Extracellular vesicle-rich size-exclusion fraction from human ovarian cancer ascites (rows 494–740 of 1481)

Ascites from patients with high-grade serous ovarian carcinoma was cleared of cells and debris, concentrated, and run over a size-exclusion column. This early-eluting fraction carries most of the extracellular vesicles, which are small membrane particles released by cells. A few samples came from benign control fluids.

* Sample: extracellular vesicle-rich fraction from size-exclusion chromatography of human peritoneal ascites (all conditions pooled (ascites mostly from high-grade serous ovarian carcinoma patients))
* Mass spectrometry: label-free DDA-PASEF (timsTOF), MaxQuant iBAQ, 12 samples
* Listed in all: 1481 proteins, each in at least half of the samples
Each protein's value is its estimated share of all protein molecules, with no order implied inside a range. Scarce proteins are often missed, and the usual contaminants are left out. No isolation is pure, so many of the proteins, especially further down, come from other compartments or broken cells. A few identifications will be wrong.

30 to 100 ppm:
Abl interactor 1 (ABI1) [Q8IZP0]; Alpha-actinin-1 (ACTN1) [P12814]; Actin-related protein 2 (ACTR2) [P61160]; Alpha-adducin (ADD1) [P35611]; All-trans-retinol dehydrogenase [NAD(+)] ADH1B (ADH1B/ADH1A) [P00325]; Type-1 angiotensin II receptor-associated protein (AGTRAP) [Q6RW13]; Adenosylhomocysteinase (AHCY) [P23526]; Aldehyde dehydrogenase, mitochondrial (ALDH2) [P05091]; Aldehyde dehydrogenase family 3 member B1 (ALDH3B1) [P43353]; Polyunsaturated fatty acid lipoxygenase ALOX15 (ALOX15) [P16050]; Arachidonate 5-lipoxygenase-activating protein (ALOX5AP) [P20292]; Alkaline phosphatase, tissue-nonspecific isozyme (ALPL) [P05186]; Alkaline phosphatase, placental type (ALPP) [P05187]; Annexin A8-like protein 1 (ANXA8L1) [Q5VT79]; AP-2 complex subunit beta (AP2B1) [P63010]; ADP-ribosylation factor 5 (ARF5) [P84085]; Actin-related protein 2/3 complex subunit 1B (ARPC1B) [O15143]; Actin-related protein 2/3 complex subunit 2 (ARPC2) [O15144]; Argininosuccinate synthase (ASS1) [P00966].
Atlastin-3 (ATL3) [Q6DD88]; Sodium/potassium-transporting ATPase subunit beta-1 (ATP1B1) [P05026]; ATP synthase F(0) complex subunit f, mitochondrial (ATP5MF) [P56134]; V-type proton ATPase subunit G 1 (ATP6V1G1) [O75348]; Zinc-alpha-2-glycoprotein (AZGP1) [P25311]; Basal cell adhesion molecule (BCAM) [P50895]; Protein BRICK1 (BRK1) [Q8WUW1]; ADP-ribosyl cyclase/cyclic ADP-ribose hydrolase 2 (BST1) [Q10588]; Complement component 1 Q subcomponent-binding protein, mitochondrial (C1QBP) [Q07021]; Calcium-binding protein 39 (CAB39) [Q9Y376]; Calretinin (CALB2) [P22676]; Cullin-associated NEDD8-dissociated protein 1 (CAND1) [Q86VP6]; Calpain-1 catalytic subunit (CAPN1) [P07384]; Calpain-2 catalytic subunit (CAPN2) [P17655]; Calpain small subunit 1 (CAPNS1) [P04632]; F-actin-capping protein subunit alpha-2 (CAPZA2) [P47755]; F-actin-capping protein subunit beta (CAPZB) [P47756]; Caveolae-associated protein 1 (CAVIN1) [Q6NZI2]; T-complex protein 1 subunit gamma (CCT3) [P49368].
T-complex protein 1 subunit zeta (CCT6A) [P40227]; T-complex protein 1 subunit theta (CCT8) [P50990]; CD109 antigen (CD109) [Q6YHK3]; CD151 antigen (CD151) [P48509]; Platelet glycoprotein 4 (CD36) [P16671]; HLA class II histocompatibility antigen gamma chain (CD74) [P04233]; Complement factor H-related protein 1 (CFHR1) [Q03591]; Properdin (CFP) [P27918]; Charged multivesicular body protein 6 (CHMP6) [Q96FZ7]; Collagen alpha-1(XV) chain (COL15A1) [P39059]; Collagen alpha-1(XVIII) chain (COL18A1) [P39060]; Collagen alpha-1(V) chain (COL5A1) [P20908]; Collagen alpha-2(VI) chain (COL6A2) [P12110]; Catechol O-methyltransferase (COMT) [P21964]; Coatomer subunit alpha (COPA) [P53621]; Coatomer subunit zeta-1 (COPZ1) [P61923]; Cytochrome c oxidase subunit 7A2, mitochondrial (COX7A2) [P14406]; Copine-1 (CPNE1) [Q99829]; Copine-2 (CPNE2) [Q96FN4].
Carnitine O-palmitoyltransferase 2, mitochondrial (CPT2) [P23786]; C-reactive protein (CRP) [P02741]; Cystatin-B (CSTB) [P04080]; Catenin delta-1 (CTNND1) [O60716]; Cathepsin B (CTSB) [P07858]; Cathepsin D (CTSD) [P07339]; Cytochrome b5 (CYB5A) [P00167]; Cytoplasmic FMR1-interacting protein 1 (CYFIP1) [Q7L576]; CYFIP-related Rac1 interactor B (CYRIB) [Q9NUQ9]; Deoxyribose-phosphate aldolase (DERA) [Q9Y315]; Dehydrogenase/reductase SDR family member 7 (DHRS7) [Q9Y394]; DnaJ homolog subfamily C member 5 (DNAJC5) [Q9H3Z4]; Dolichol-phosphate mannosyltransferase subunit 3 (DPM3) [Q9P2X0]; Dihydropyrimidinase-related protein 3 (DPYSL3) [Q14195]; Destrin (DSTN) [P60981]; Dynein light chain 1, cytoplasmic (DYNLL1) [P63167]; Elongation factor 1-gamma (EEF1G) [P26641]; EH domain-containing protein 2 (EHD2) [Q9NZN4]; Eukaryotic translation initiation factor 3 subunit M (EIF3M) [Q7L2H7].
Protein 4.1 (EPB41) [P11171]; Epoxide hydrolase 1 (EPHX1) [P07099]; Erlin-2 (ERLIN2) [O94905]; Endoplasmic reticulum resident protein 29 (ERP29) [P30040]; Junctional adhesion molecule A (F11R) [Q9Y624]; Fibulin-2 (FBLN2) [P98095]; Fermitin family homolog 3 (FERMT3) [Q86UX7]; Peptidyl-prolyl cis-trans isomerase FKBP4 (FKBP4) [Q02790]; Neutral alpha-glucosidase AB (GANAB) [Q14697]; Guanine nucleotide-binding protein subunit alpha-13 (GNA13) [Q14344]; Guanine nucleotide-binding protein G(i) subunit alpha-1 (GNAI1) [P63096]; Guanine nucleotide-binding protein G(q) subunit alpha (GNAQ) [P50148]; Vesicle transport protein GOT1B (GOLT1B) [Q9Y3E0]; Glutathione S-transferase omega-1 (GSTO1) [P78417]; Histone H2B type 1-B (H2BC3/H2BC21/H2BC17/…) [P33778]; Factor VII-activating protease (HABP2) [Q14520]; Trifunctional enzyme subunit alpha, mitochondrial (HADHA) [P40939]; Hyaluronan and proteoglycan link protein 1 (HAPLN1) [P10915]; Tyrosine-protein kinase HCK (HCK) [P08631].
HLA class I histocompatibility antigen, alpha chain G (HLA-G) [P17693]; Heterogeneous nuclear ribonucleoprotein A1 (HNRNPA1/HNRNPA1L2/HNRNPA1L3) [P09651]; 3-hydroxyacyl-CoA dehydrogenase type-2 (HSD17B10) [Q99714]; Estradiol 17-beta-dehydrogenase 11 (HSD17B11) [Q8NBQ5]; Hypoxia up-regulated protein 1 (HYOU1) [Q9Y4L1]; Isocitrate dehydrogenase [NADP] cytoplasmic (IDH1) [O75874]; Immediate early response 3-interacting protein 1 (IER3IP1) [Q9Y5U9]; Insulin-like growth factor-binding protein complex acid labile subunit (IGFALS) [P35858]; Immunoglobulin heavy variable 1-18 (IGHV1-18) [A0A0C4DH31]; Immunoglobulin heavy variable 1-2 (IGHV1-2) [P23083]; Immunoglobulin heavy variable 3-15 (IGHV3-15) [A0A0B4J1V0]; Immunoglobulin heavy variable 3-23 (IGHV3-23) [P01764]; Probable non-functional immunoglobulin kappa variable 3-7 (IGKV3-7) [A0A075B6H7]; Immunoglobulin lambda variable 4-69 (IGLV4-69) [A0A075B6H9]; iRT-fusion-cRAP; Integrin alpha-V (ITGAV) [P06756]; ER lumen protein-retaining receptor 1 (KDELR1) [P24390]; Importin subunit beta-1 (KPNB1) [Q14974]; Lysosome-associated membrane glycoprotein 1 (LAMP1) [P11279].
Cytosol aminopeptidase (LAP3) [P28838]; Galectin-3 (LGALS3) [P17931]; Leucine-rich alpha-2-glycoprotein (LRG1) [P02750]; Latexin (LXN) [Q9BS40]; Tyrosine-protein kinase Lyn (LYN) [P07948]; Melanotransferrin (MELTF) [P08582]; Microsomal glutathione S-transferase 1 (MGST1) [P10620]; Glutathione S-transferase 3, mitochondrial (MGST3) [O14880]; Mannose-P-dolichol utilization defect 1 protein (MPDU1) [O75352]; Macrophage mannose receptor 1 (MRC1) [P22897]; Mucin-4 (MUC4) [Q99102]; Mucin-5B (MUC5B) [Q9HC84]; Matrix-remodeling-associated protein 5 (MXRA5) [Q9NR99]; Unconventional myosin-Ib (MYO1B) [O43795]; Myoferlin (MYOF) [Q9NZM1]; Nucleosome assembly protein 1-like 1 (NAP1L1) [P55209]; Na(+)/H(+) exchange regulatory cofactor NHE-RF2 (NHERF2) [Q15599]; Protein Niban 2 (NIBAN2) [Q96TA1]; Nucleoside diphosphate kinase A (NME1) [P15531].
Neuroplastin (NPTN) [Q9Y639]; 5'-nucleotidase (NT5E) [P21589]; Nucleobindin-1 (NUCB1) [Q02818]; Nucleobindin-2 (NUCB2) [P80303]; Olfactomedin-4 (OLFM4) [Q6UX06]; Platelet-activating factor acetylhydrolase IB subunit alpha2 (PAFAH1B2) [P68402]; Parkinson disease protein 7 (PARK7) [Q99497]; Poly(rC)-binding protein 1 (PCBP1) [Q15365]; Poly(rC)-binding protein 2 (PCBP2) [Q15366]; Protein-L-isoaspartate(D-aspartate) O-methyltransferase (PCMT1) [P22061]; Profilin-2 (PFN2) [P35080]; 6-phosphogluconate dehydrogenase, decarboxylating (PGD) [P52209]; N-acetylmuramoyl-L-alanine amidase (PGLYRP2) [Q96PD5]; Phosphoglucomutase-1 (PGM1) [P36871]; Prohibitin-2 (PHB2) [Q99623]; Phospholipid scramblase 3 (PLSCR3) [Q9NRY6]; Plexin-B2 (PLXNB2) [O15031]; Inorganic pyrophosphatase (PPA1) [Q15181]; Serine/threonine-protein phosphatase 2A 65 kDa regulatory subunit A alpha isoform (PPP2R1A) [P30153].
Thioredoxin-dependent peroxide reductase, mitochondrial (PRDX3) [P30048]; Major prion protein (PRNP) [P04156]; Endothelial protein C receptor (PROCR) [Q9UNN8]; Prominin-1 (PROM1) [O43490]; Prothymosin alpha (PTMA) [P06454]; Pregnancy zone protein (PZP) [P20742]; Rab11 family-interacting protein 4 (RAB11FIP4) [Q86YS3]; Ras-related protein Rab-14 (RAB14) [P61106]; Ras-related protein Rab-1B (RAB1B) [Q9H0U4]; Ras-related protein Rab-35 (RAB35) [Q15286]; Ras-related protein Rab-5A (RAB5A) [P20339]; Ras-related protein Rab-5B (RAB5B) [P61020]; Ras-related protein Rab-8A (RAB8A) [P61006]; Ras-related protein Rab-8B (RAB8B) [Q92930]; Ras-related protein Rap-2c (RAP2C) [Q9Y3L5]; Receptor expression-enhancing protein 5 (REEP5) [Q00765]; Raftlin (RFTN1) [Q14699]; Ammonium transporter Rh type A (RHAG) [Q02094]; Blood group Rh(CE) polypeptide (RHCE/RHD) [P18577].
Protein XRP2 (RP2) [O75695]; Large ribosomal subunit protein uL16 (RPL10) [P27635]; Large ribosomal subunit protein uL1 (RPL10A) [P62906]; Large ribosomal subunit protein uL5 (RPL11) [P62913]; Large ribosomal subunit protein eL14 (RPL14) [P50914]; Large ribosomal subunit protein eL15 (RPL15) [P61313]; Large ribosomal subunit protein eL20 (RPL18A) [Q02543]; Large ribosomal subunit protein eL19 (RPL19) [P84098]; Large ribosomal subunit protein eL22 (RPL22) [P35268]; Large ribosomal subunit protein eL27 (RPL27) [P61353]; Large ribosomal subunit protein uL3 (RPL3) [P39023]; Large ribosomal subunit protein eL30 (RPL30) [P62888]; Large ribosomal subunit protein eL32 (RPL32) [P62910]; Large ribosomal subunit protein uL18 (RPL5) [P46777]; Large ribosomal subunit protein eL6 (RPL6) [Q02878]; Large ribosomal subunit protein eL8 (RPL7A) [P62424]; Small ribosomal subunit protein eS10 (RPS10/RPS10P5) [P46783]; Small ribosomal subunit protein eS12 (RPS12) [P25398]; Small ribosomal subunit protein eS17 (RPS17) [P08708].
Small ribosomal subunit protein uS12 (RPS23) [P62266]; Small ribosomal subunit protein eS1 (RPS3A) [P61247]; Small ribosomal subunit protein eS7 (RPS7) [P62081]; Small ribosomal subunit protein uS4 (RPS9) [P46781]; Reticulon-4 (RTN4) [Q9NQC3]; Small COPII coat GTPase SAR1A (SAR1A) [Q9NR31]; Secretory carrier-associated membrane protein 3 (SCAMP3) [O14828]; Lysosome membrane protein 2 (SCARB2) [Q14108]; Methanethiol oxidase (SELENBP1) [Q13228]; P-selectin glycoprotein ligand 1 (SELPLG) [Q14242]; Corticosteroid-binding globulin (SERPINA6) [P08185]; Leukocyte elastase inhibitor (SERPINB1) [P30740]; Adapter SH3BGRL (SH3BGRL) [O75368]; SH3 domain-binding glutamic acid-rich-like protein 3 (SH3BGRL3) [Q9H299]; Solute carrier family 2, facilitated glucose transporter member 3 (SLC2A3/SLC2A14) [P11169]; Choline transporter-like protein 2 (SLC44A2) [Q8IWA5]; Choline transporter-like protein 4 (SLC44A4) [Q53GD3]; Small nuclear ribonucleoprotein E (SNRPE) [P62304]; Superoxide dismutase [Mn], mitochondrial (SOD2) [P04179].
Spectrin alpha chain, non-erythrocytic 1 (SPTAN1) [Q13813]; Spectrin beta chain, non-erythrocytic 1 (SPTBN1) [Q01082]; Sorcin (SRI) [P30626]; Signal recognition particle 14 kDa protein (SRP14) [P37108]; Translocon-associated protein subunit alpha (SSR1) [P43307]; Metalloreductase STEAP4 (STEAP4) [Q687X5]; Syntaxin-7 (STX7) [O15400]; Syntaxin-binding protein 2 (STXBP2) [Q15833]; Sulfotransferase 1A3 (SULT1A3/SULT1A4) [P0DMM9]; Synaptophysin-like protein 1 (SYPL1) [Q16563]; Tumor-associated calcium signal transducer 2 (TACSTD2) [P09758]; Tax1-binding protein 3 (TAX1BP3) [O14907]; T-complex protein 1 subunit alpha (TCP1) [P17987]; Transferrin receptor protein 1 (TFRC) [P02786]; Transketolase (TKT) [P29401]; Transmembrane emp24 domain-containing protein 5 (TMED5) [Q9Y3A6]; Voltage-gated monoatomic cation channel TMEM109 (TMEM109) [Q9BVC6]; Putative divalent cation/proton antiporter TMEM165 (TMEM165) [Q9HC07]; Transmembrane protein 43 (TMEM43) [Q9BTV4].
Mitochondrial import receptor subunit TOM22 homolog (TOMM22) [Q9NS69]; Tropomyosin alpha-3 chain (TPM3) [P06753]; Tropomyosin alpha-4 chain (TPM4) [P67936]; Tetraspanin-14 (TSPAN14) [Q8NG11]; Tubulin alpha-1A chain (TUBA1A/TUBA3D/TUBA3C/…) [Q71U36]; Tubulin beta-8 chain (TUBB8/TUBB8B) [Q3ZCM7]; Thioredoxin (TXN) [P10599]; Thioredoxin domain-containing protein 5 (TXNDC5) [Q8NBS9]; TYRO protein tyrosine kinase-binding protein (TYROBP) [O43914]; UDP-glucose 6-dehydrogenase (UGDH) [O60701]; UTP--glucose-1-phosphate uridylyltransferase (UGP2) [Q16851]; Uroplakin-1b (UPK1B) [O75841]; Vesicle-associated membrane protein-associated protein A (VAPA) [Q9P0L0]; Vinculin (VCL) [P18206]; Non-selective voltage-gated ion channel VDAC2 (VDAC2) [P45880]; Vacuolar protein sorting-associated protein VTA1 homolog (VTA1) [Q9NP79]; WD repeat-containing protein 1 (WDR1) [O75083]; X-ray repair cross-complementing protein 5 (XRCC5) [P13010]; Y-box-binding protein 1 (YBX1) [P67809].